ATP-dependent Clp protease proteolytic subunit (EGM_09150) in Macaca fascicularis

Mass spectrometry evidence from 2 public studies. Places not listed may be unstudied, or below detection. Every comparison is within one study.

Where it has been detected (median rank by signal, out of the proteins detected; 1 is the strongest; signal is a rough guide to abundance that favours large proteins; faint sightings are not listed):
cerebral cortex  #2400 of 5300 (1 study)
spinal cord  #2500 of 5200 (1 study)
liver  #2400 of 4300 (1 study)